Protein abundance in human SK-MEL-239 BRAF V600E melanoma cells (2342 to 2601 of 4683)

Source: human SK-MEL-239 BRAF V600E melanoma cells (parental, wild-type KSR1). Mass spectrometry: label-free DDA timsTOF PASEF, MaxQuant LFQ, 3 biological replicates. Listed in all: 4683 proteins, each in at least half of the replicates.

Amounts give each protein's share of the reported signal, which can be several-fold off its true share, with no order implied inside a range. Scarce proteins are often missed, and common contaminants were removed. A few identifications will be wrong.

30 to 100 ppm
AAMDC
ABCF3
ACOX1
ADK
ADNP
AGAP3
AK3
ALG5
ANAPC1
ANKS1A
ANO6
AQR
ARF6
ARFGAP2
ARFIP1
ARID1A
ARID1B
ASNS
ATP2B4
ATP6V0D1
B3GAT3
BRD2
BROX
C9orf78
CAMK4
CAPN1
CCDC22
CCDC43
CCDC59
CCS
CD2BP2
CDK5
CDK5RAP2
CHCHD2/CHCHD2P9
CHD7
CISD2
CLIP1
CLPTM1L
CNOT10
COPS7B
CORO1A
CSK
CTBP2
CTCF
DAP3
DCUN1D1
DDI2
DDRGK1
DDX20
DDX50
DDX52
DHX36
DHX38
DNAJA3
DNAJB6
DOHH
DRG2
DUSP11
DUSP12
EHBP1
EML3
ENY2
EPB41L3
EPN1
EXOSC10
EXOSC5
EXOSC7
FDFT1
FN3KRP
FNTB
FOXK1
FTO
FXR2
GINS3
GLRX5
GMDS
GMPR
GOSR2
GRN
GSTZ1
GTF3C5
HCCS
HECTD3
HERPUD1
HMGN1
HSPA4L
ITPKB
IVD
JMJD6
KDSR
KIF15
KIFC1
LMCD1
LRRFIP1
LSM12
LSS
LUZP1
LYRM7
MDN1
MGA
MMGT1
MMS19
MNAT1
MOCOS
MRI1
MRPL14
MRPL19
MRPL23
MRPL27
MRPL37
MRPL43
MRPL47
MRPS14
MRPS17
MRPS22
MRPS28
MSH2
MT-ND1
MTCL1
MTPAP
MYO6
NCAPH2
NCBP2
NDC80
NDUFA4
NDUFA6
NDUFA7
NDUFB8
NDUFS6
NEU1
NOL10
NUBP1
NUDCD2
NUDT3
NUP98
OXNAD1
PARD3
PARVB
PCYT2
PEX14
PEX19
PFDN1
PHC2
PHF6
PKN2
PLCG1
PLGRKT
PLP1
PLPBP
PNPLA6
POLE4
POLR2E
POLR2G
PPFIBP1
PPHLN1
PPM1F
PPP1R12A
PRPS2
PRPSAP1
PTPA
PTPN12
PTPN9
PXN
PYCR1
PYCR2
PYM1
RAB13
RAB38
RAB39A
RAD21
RB1CC1
RBM27
RBM42
RER1
RFC1
RIOK1
RNF126
ROCK2
RPS6KA3
RRAGC/RRAGD
RRP12
RRP8
RTN3
SAMM50
SAP18
SBF1
SCAF8
SCAMP1
SCAMP2
SCCPDH
SCO1
SEC24B
SEC62
SEL1L
SLC12A9
SLC1A3
SLK
SMARCB1
SMARCC2
SRP19
SRPRA
SRXN1
STRN
STX10
STX8
SUMO1
SURF6
SUZ12
SVIL
TACO1
TBC1D15
TBCC
TBL3
THOC1
THOC7
TIAL1
TLE3
TMED4
TMEM33
TMEM63B
TMOD3
TMX4
TNS3
TOR1AIP2
TP53BP1
TRAPPC3
TRIO
TRMT2A
TSG101
TST
TTK
TUBGCP2
TUT1
TYR
UBE2K
UBE4B
UHRF1
UPF2
USP15
USP9X
VAMP2
VPS18
VPS37B
VPS45
VPS4A
WASHC2C
WDFY1
WDR18
WDR26
WFDC1
WTAP
XRCC1
XRCC4
YKT6
YME1L1
YTHDC1
YTHDF1
ZNF428
ZPR1
ZRANB2